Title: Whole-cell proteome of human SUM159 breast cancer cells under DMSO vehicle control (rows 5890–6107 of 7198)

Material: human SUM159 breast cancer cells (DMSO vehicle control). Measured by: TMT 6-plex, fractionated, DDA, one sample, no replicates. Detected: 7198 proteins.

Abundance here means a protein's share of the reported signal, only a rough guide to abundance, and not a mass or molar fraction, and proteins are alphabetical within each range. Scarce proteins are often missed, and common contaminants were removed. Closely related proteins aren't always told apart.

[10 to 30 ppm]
- ADAMTSL4
- ADAT1
- AGPAT1
- AIRIM
- AJUBA
- AKT1
- ALG13
- AMER1
- AMZ2
- ANGEL2
- ANK2
- ARL6IP5
- ATP2B2
- ATP7A
- ATP8B1
- BCAS3
- BICD1
- BLOC1S1
- BLOC1S2
- BRI3BP
- C19orf25
- C2orf69
- CA12
- CA2
- CBX6
- CCDC167
- CCNY
- CEBPG
- CEMIP2
- CENATAC
- CEP120
- CHN1
- CIAO2A
- CLK1
- CMTM6
- CNNM4
- CNPY2
- COMMD2
- COMMD3
- COX11
- COX20
- CPEB2
- CRBN
- CRYAB
- CSPP1
- DCAF11
- DCAF12
- DCAF15
- DCAF6
- DNAAF10
- DPP8
- DUSP12
- EAPP
- ELAC1
- ELF2
- ELL
- ELMO1
- EPM2AIP1
- ERG28
- ERO1B
- ESRRA
- EVI5L
- FAM241A
- FARP2
- FBRS
- FBXL19
- FBXL20
- FBXO3
- FITM2
- FNTB
- FOXC2
- FZR1
- GARS
- GINS4
- GNAI1
- GPM6B
- GTF3C6
- HABP4
- HERC3
- HMGXB4
- HOMER2
- HOXC10
- IBA57
- IFIH1
- IFT88
- ING4
- ITPR2
- KANSL3
- KATNBL1
- KCTD18
- KDM5A
- KIAA2013
- KIF5C
- KIZ
- LPCAT4
- LPGAT1
- LPIN2
- LRMP
- LRP8
- LSM11
- LSM5
- LTBR
- LZTR1
- MAFK
- MAGEA2
- MAP1LC3B2
- MAPK12
- MAPK7
- MAPKAPK5
- MCM10
- MCRIP2
- MECOM
- MED10
- MGAT1
- MGST2
- MKNK1
- MLXIP
- MTERF4
- MTFR1L
- MTRF1L
- MYBL2
- NEB
- NEDD4L
- NUDT4
- NUMBL
- NUS1
- NXN
- ORC1
- PALD1
- PAPOLG
- PARD6B
- PDK1
- PHF21A
- PHKA2
- PJA2
- PNKD
- PNPLA8
- PODXL
- PODXL2
- POP7
- PPM1B
- PPP3R2
- PRKAG2
- PSTPIP2
- PTP4A2
- RAD1
- RAD54L2
- RALGAPA2
- RBFA
- RNF17
- RPL26L1
- RPUSD1
- S100A3
- SCAP
- SELENOK
- SH3RF1
- SHFL
- SLC16A7
- SLC26A2
- SLC26A6
- SLC35B3
- SLC9A7
- SMARCD3
- SNX33
- ST3GAL1
- SUPT7L
- SYDE1
- TAF10
- TANC1
- TFPT
- TIMM10B
- TK2
- TMCO6
- TMEM161B
- TMEM70
- TMEM97
- TMUB2
- TOMM7
- TRABD2A
- TRAF6
- TRAPPC1
- TRIM65
- TRPC4AP
- TTC13
- TUBB4A
- TYSND1
- UBTD2
- UBXN6
- UNC13B
- VSIR
- WDR45
- WWC2
- YBEY
- ZC3H12C
- ZCCHC2
- ZFYVE1
- ZNF217
- ZNF324
- ZNF384
- ZNF516
- ZNF703
- ZNF716
- ZNF787
- ZNF827

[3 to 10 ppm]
- COMTD1
- CRISPLD2
- DGKD
- FAM234B
- GPR89B
- KDM6A
- MTMR14
- RAD17
- RASSF4
- RNASET2
- TMED3
- TMEM101
- TRDMT1
- TXNL4B